== Transcription termination factor 4, mitochondrial (MTERF4) in Homo sapiens [Q7Z6M4] ==

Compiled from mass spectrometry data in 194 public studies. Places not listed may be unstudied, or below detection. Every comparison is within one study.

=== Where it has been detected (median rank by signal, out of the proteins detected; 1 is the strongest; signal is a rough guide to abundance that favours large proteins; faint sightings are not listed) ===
- soleus muscle [#910 of 3600 (1 study)]
- heart left ventricle [#1800 of 5500 (1 study)]
- LNCaP AI cells [#2000 of 6700 (1 study)]
- SK-BR-3 cells [#2500 of 5600 (1 study)]
- pancreatic cancer cells [#2600 of 5900 (2 studies, 1600 to 3500)]
- skeletal muscle fibers [#2000 of 3200 (1 study)]
- OV231 cells [#2900 of 7200 (1 study)]
- prostate tumor orthograft (Homo sapiens with Mus musculus) [#1900 of 3000 (1 study)]
- MDA-MB-231-LM2 cells [#2700 of 5600 (1 study)]
- MDA-MB-231 cells [#3500 of 9300 (5 studies, 2600 to 6000)]
- GSC456 glioblastoma stem cells [#3000 of 7000 (1 study)]
- PEO1 cells [#3000 of 6300 (1 study)]
- SUM159PT cells [#2800 of 5600 (1 study)]
- proximal tubular epithelial cells [#3100 of 6400 (1 study)]
- 22Rv1 cells [#3200 of 6700 (3 studies, 3100 to 3600)]
- Flp-In T-REx 293 cells [#3500 of 8300 (1 study)]
- 1321N1 cells [#4000 of 11000 (1 study)]
- T47D cells [#2900 of 5600 (1 study)]
- H460 cells [#3200 of 6500 (1 study)]
- RD cells [#3500 of 7700 (2 studies, 2900 to 4000)]
- DAOY cells [#3300 of 7000 (1 study)]
- VCaP cells [#3200 of 6300 (2 studies, 3000 to 3500)]
- HL-60 cells [#3200 of 5900 (1 study)]
- HEK293T cells [#3600 of 7600 (10 studies, middle half 2900 to 4700)]
- H441 cells [#3700 of 7700 (2 studies)]
- 293T cells [#3700 of 7600 (1 study)]
- T-REx-293 cells [#4000 of 8900 (1 study)]
- A549 cells (Homo sapiens with Influenza A virus) [#4000 of 8800 (2 studies, 2900 to 5200)]
- CD4+ T cells [#3800 of 7700 (1 study)]
- Huh7 cells (Homo sapiens with Severe acute respiratory syndrome coronavirus 2) [#3800 of 7600 (1 study)]
- BT-474 cells [#3800 of 7700 (2 studies, 2800 to 4800)]
- 293T cells (Homo sapiens with Severe acute respiratory syndrome coronavirus 2) [#3800 of 7600 (1 study)]
- embryoid bodies [#4300 of 9500 (1 study)]
- MIA PaCa-2 cells [#3700 of 7000 (3 studies, 3500 to 4000)]
- THP-1 cells [#3100 of 4800 (1 study)]
- N/TERT-1 keratinocytes [#3700 of 6900 (1 study)]
- HT-1080 cells [#4200 of 8500 (2 studies, 3800 to 4500)]
- TT cells [#4100 of 8100 (1 study)]
- prostate cancer cells [#4500 of 9600 (1 study)]
- HepG2 cells [#4000 of 7700 (11 studies, middle half 3500 to 4400)]
- colorectal tumor [#4600 of 10000 (1 study)]
- HaCaT cells (Homo sapiens with Human alphaherpesvirus 1) [#3700 of 6600 (1 study)]
- SK-N-BE(2) cells [#4000 of 7600 (1 study)]
- MCF10A cells [#3900 of 7200 (5 studies, 570 to 5300)]
- LNCaP cells [#3800 of 6600 (3 studies, 3400 to 4600)]
- metastatic pancreatic ductal adenocarcinoma tumor [#3900 of 7000 (1 study)]
- fibroblasts (Homo sapiens with Human betaherpesvirus 5) [#3900 of 6900 (1 study)]
- tumor pericytes [#3500 of 5600 (1 study)]
- A549-ACE2 cells (Homo sapiens with Severe acute respiratory syndrome coronavirus 2) [#3800 of 6300 (1 study)]
- PSN1 cells [#4500 of 8900 (1 study)]
- kidney tubular epithelial cells [#4600 of 9200 (1 study)]
- HMC3 cells [#4300 of 8100 (2 studies, 3800 to 4900)]
- A549-ACE2 cells [#3800 of 6300 (1 study)]
- MCF-7 cells [#4300 of 7800 (7 studies, 3500 to 6100)]
- MDA-MB-468 cells [#4400 of 8200 (2 studies, 2900 to 5900)]
- MV4-11 cells [#4500 of 8400 (2 studies, 4000 to 5000)]
- BE(2)-C cells [#4200 of 7400 (1 study)]
- NB1 cells [#4600 of 8300 (2 studies, 4200 to 4900)]
- HEK293 cells [#4400 of 7600 (14 studies, middle half 3200 to 4900)]
- QBI-293 cells [#4200 of 7000 (1 study)]
- SW1463 cells [#4700 of 8600 (1 study)]
- H1299 cells [#4400 of 7500 (2 studies, 4300 to 4600)]
- BLM cells [#4500 of 7700 (1 study)]
- HT-29 cells [#4900 of 9100 (3 studies, 2400 to 5500)]
- AsPC-1 cells [#4200 of 6700 (1 study)]
- fibroblasts [#4400 of 7200 (2 studies, 4000 to 4700)]
- cultured breast cell line [#4300 of 6900 (1 study)]
- iPSC-derived cardiomyocytes [#5400 of 11000 (1 study)]
- Calu-3 cells [#4500 of 7400 (1 study)]
- D283 Med cells [#5100 of 9600 (1 study)]
- BT-549 cells [#4500 of 7500 (1 study)]
- U2OS cells [#4700 of 8000 (5 studies, 3300 to 5500)]
- lymphoma cell lines [#5000 of 9100 (1 study)]
- A549 cells [#4500 of 7200 (9 studies, middle half 3600 to 4600)]
- induced hepatocytes [#4100 of 5900 (1 study)]
- LS174T cells [#4100 of 6000 (1 study)]
- OV81.2 cells [#4500 of 7200 (1 study)]
- RKO cells [#4500 of 7000 (1 study)]
- HAP1 cells [#4500 of 7000 (2 studies, 4300 to 4700)]
- SW480 cells [#4500 of 6800 (2 studies, 3300 to 5600)]
- KYSE-270 cells [#4900 of 8300 (1 study)]
- Calu-3 cells (Homo sapiens with Severe acute respiratory syndrome coronavirus 2) [#4700 of 7400 (2 studies, 4600 to 4700)]
- HFFF-TERT fibroblasts (Homo sapiens with Human betaherpesvirus 5) [#4800 of 7800 (1 study)]
- PANC-1 cells [#4900 of 8200 (2 studies, 4900 to 5000)]
- HaCaT cells [#4900 of 8100 (2 studies, 3800 to 6000)]
- HCT116 cells [#4800 of 7900 (8 studies, middle half 4700 to 5300)]
- SU.86.86 cells [#4900 of 7900 (1 study)]
- MelJuSo cells [#4500 of 6700 (1 study)]
- NCI-H1975 cells [#4900 of 7900 (1 study)]
- KM12C cells [#4500 of 6800 (1 study)]
- MCF7 and T47D cells [#4800 of 7400 (1 study)]
- DLD-1 cells [#5300 of 9300 (2 studies, 5300 to 5400)]
- SK-MEL-147 cells [#5000 of 8000 (1 study)]
- Huh7 cells [#5200 of 8700 (4 studies, 3800 to 6700)]
- skin tumor [#4500 of 6500 (1 study)]
- SK-MEL-2 cells [#5000 of 8000 (1 study)]
- OVCAR-3 cells [#5200 of 8700 (2 studies, 4400 to 6100)]
- NALM-6 cells [#5100 of 8100 (1 study)]
- Ramos cells [#4700 of 6800 (1 study)]
- SW620 cells [#4900 of 7300 (2 studies, 4200 to 5500)]
- patient-derived tumoroids [#4600 of 6600 (1 study)]
- JJN-3 cells [#5200 of 8400 (1 study)]
- MM.1S cells [#4900 of 7600 (2 studies, 4600 to 5300)]
- A2780 cells [#4900 of 7300 (1 study)]
- iPSC-derived macrophages [#5400 of 9100 (1 study)]
- NCI-H929 cells [#5300 of 8500 (1 study)]
- Ishikawa cells [#4700 of 6800 (1 study)]
- WM239A cells [#4900 of 7200 (1 study)]
- MEG-01 cells [#5000 of 7400 (1 study)]
- trophectoderm-like cells [#5400 of 8600 (1 study)]
- SH-SY5Y cells [#5700 of 9400 (5 studies, 5200 to 6500)]
- LS180 cells [#6100 of 11000 (1 study)]
- MD55A3 cells [#5200 of 7700 (1 study)]
- induced pluripotent stem cells [#5200 of 7900 (7 studies, 1600 to 6600)]
- LS1034 cells [#5200 of 7900 (1 study)]
- SEM cells [#5300 of 8100 (1 study)]
- Caco-2 cells (Homo sapiens with Severe acute respiratory syndrome coronavirus 2) [#5100 of 7400 (1 study)]
- Caco-2 cells [#5100 of 7400 (1 study)]
- K562 cells [#5400 of 8100 (3 studies, 4300 to 5400)]
- LPS141 cells [#5500 of 8200 (1 study)]
- A375 cells [#5700 of 9000 (1 study)]
- OCI-Ly1 cells [#5500 of 7900 (1 study)]
- endothelial colony forming cells [#5600 of 8300 (1 study)]
- RC-K8 cells [#5500 of 7800 (1 study)]
- aortic endothelial cells [#5800 of 8600 (1 study)]
- foreskin fibroblasts [#5900 of 8800 (1 study)]
- SK-MEL-28 cells [#6600 of 11000 (1 study)]
- NCI-H660 cells [#6500 of 9500 (1 study)]
- embryonic stem cells [#6400 of 9300 (2 studies, 6200 to 6700)]
- Merkel cell carcinoma xenograft tumor (Homo sapiens with Mus musculus) [#7100 of 11000 (1 study)]

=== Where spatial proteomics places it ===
- mitochondrion [U2OS cells, NCI-H1975 cells, NCI-H2009 cells, NCI-H727 cells, Flp-In 293 cells, MRC-5 cells, fibroblasts, HEK293 cells, THP-1 cells, iNeurons, A549 cells]

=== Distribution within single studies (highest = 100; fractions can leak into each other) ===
- SK-BR-3 cells 100, LCC2 cells 87, MCF7 cells 66, HCC1569 cells 64, down to HCC1937 cells 45
- MN-60 cells 100, COG-LL-356h cells 84, NALM-16 cells 75, CCRF-SB cells 74, down to HPB-ALL cells 31
- TT cells 100, KYSE-270 cells 52, SU.86.86 cells 50, COR-L24 cells 21
- fractions of HEK293T cells: whole 100, microsomes 25, REEP5-positive ER membrane vesicles 19

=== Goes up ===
- human NCI-H1299 lung adenocarcinoma cells | PFN1 overexpression vs empty vector | 4.6-fold (n=3)
- human HMC3 microglial cells | Torin2 (24 h) vs DMSO | 1.8-fold (n=3)
- human induced pluripotent stem cells 201B7 vs human dermal fibroblasts HDF1388 in culture | iPSC 201B7 vs parental dermal fibroblasts | 1.7-fold (n=3)
- human Ff-I01 iPSCs differentiated into hepatocyte-like cells in 2D culture | day 17 of differentiation vs day 0 iPSCs | 2.2-fold (n=2)
- human Ff-I01 iPSCs differentiated into hepatocyte-like cells in 2D culture | day 21 of differentiation vs day 0 iPSCs | 1.8-fold (n=3)
- human K562 leukemia cells | CDS2 knockout vs control sgRNA | 1.6-fold (n=4)
- human MHH-ES-1 Ewing sarcoma cells with doxycycline-inducible EWSR1-FLI1 shRNA | doxycycline-induced EWSR1-FLI1 knockdown vs untreated | 2.8-fold (n=3)
- human MIA PaCa-2 pancreatic cancer cells | hydroxychloroquine vs water control | quantified only in HCQ (n=3)
- human SK-ES-1 Ewing sarcoma cells with doxycycline-inducible EWSR1-FLI1 shRNA | doxycycline-induced EWSR1-FLI1 knockdown vs untreated | 1.9-fold (n=3)

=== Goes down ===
- primary B cells isolated from human peripheral blood and cultured | EBV infection (2 days) vs uninfected | 1.4-fold (n=3)
- cultured human cancer cells | IMT1 (48 h) vs untreated | 1.6-fold (n=5)
- cultured human cancer cells | IMT1 (96 h) vs untreated | 2.2-fold (n=5)
- human HCT116 cells | indisulam (24 h) vs DMSO | 2.1-fold (n=6)
- human HEK293 Flp-In T-REx cells | ATP5MG-tFT expression vs no fusion protein | quantified only in no fusion (n=4)
- mitochondria isolated from human HEK293 cells | GTPBP8 knockout vs wild type | 2.9-fold (n=3)
- human HEK293 cells | COX6B1 knockout vs wild type | quantified only in Wild type (n=3)
- human HEK293 cells | ATP5F1B knockout vs wild type | 2.1-fold (n=3)
- human HEK293T cells | chronic heat stress 39 °C for 4 days vs 37 °C, Hsp90α knockout | 2-fold (n=3)
- human HEK293T cells | chronic heat stress 39 °C for 4 days vs 37 °C, Hsp90β knockout | 1.8-fold (n=3)
- human HT-1080 fibrosarcoma cells | elesclomol with CuCl2 vs vehicle (DMSO) | 1.4-fold (n=3)
- H9 human embryonic stem cells differentiating into induced neurons by NGN2 induction | day 6 vs day 0 of neuronal differentiation | 1.4-fold (n=2)
- H9 human embryonic stem cells differentiating into induced neurons by NGN2 induction | day 12 vs day 0 of neuronal differentiation | 1.6-fold (n=2)
- human KOLF2.1J iPSCs differentiated into neurons in culture | day 10 of neuronal differentiation vs undifferentiated iPSCs | 1.6-fold (n=5)
- human KOLF2.1J iPSCs differentiated into neurons in culture | day 14 of neuronal differentiation vs undifferentiated iPSCs | 1.8-fold (n=5)
- human KOLF2.1J iPSCs differentiated into neurons in culture | day 21 of neuronal differentiation vs undifferentiated iPSCs | 1.6-fold (n=5)
- human MCF10A cells | TGF-β1 (10 days) vs untreated | 1.3-fold (n=2)
- human PC3 prostate cancer cells vs human RWPE-1 benign prostate epithelial cells | PC3 prostate cancer cells vs benign RWPE-1 cells, both in MEM | 2-fold (n=3)
- human RD embryonal rhabdomyosarcoma cells | STAU1 knockdown vs control | 2.8-fold (n=3)
- human ReNcell neural stem cells differentiated into neurons | day 3 vs day 0 of neuronal induction, 2D culture | 1.4-fold (n=2)
- human ReNcell neural stem cells differentiated into neurons | day 8 vs day 0 of neuronal induction, 2D culture | 1.7-fold (n=2)
- human ReNcell neural stem cells differentiated into neurons | day 18 vs day 0 of neuronal induction, 2D culture | 1.3-fold (n=2)
- in vitro differentiated human SGBS adipocytes | 10 µM TBBPA vs DMSO (8 days) | 1.9-fold (n=4)
- human U2OS cells | EL133 vs DMSO | 1.7-fold (n=4)
- human U2OS cells | Bardoxolone vs DMSO | 1.6-fold (n=4)

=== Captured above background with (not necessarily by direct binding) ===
- anti-FLAG pull-downs from mitochondria of human HEK293T Flp-In T-REx cells | GTPBP5::FLAG pull-down vs control HEK293T FLAG pull-down | quantified only in GTPBP5::FLAG bait (n=2)
- human 293T cells | organic solvent extraction followed by Ti4+-IMAC capture vs total cell lysate | quantified only in Ti4+-IMAC capture (n=3)
- anti-GFP pull-downs from human MCF-7 cells expressing doxycycline-induced GFP-tagged proteins | GFP-GABARAPL2 pull-down vs GFP-3xFLAG alone | quantified only in GABARAPL2 (n=4)
- streptavidin pull-downs from human cells with doxycycline-induced NRAS Q61R expression after 14 days of senescence induction | 673A-MA probe pull-down vs DMSO no-probe control | quantified only in 673A-MA probe (n=4)

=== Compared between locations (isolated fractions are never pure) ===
- Homo sapiens CD4+ T cells | membrane/organelle fraction vs cytosol, resting cells | 6.7-fold higher (n=3)
- human HEK293T cells expressing cleavable epitope-tagged REEP5 | microsomes vs cell lysate | 4-fold lower (n=3)
- Homo sapiens | HepG2 cells vs PH5CH hepatocytes | 1.6-fold higher (n=3)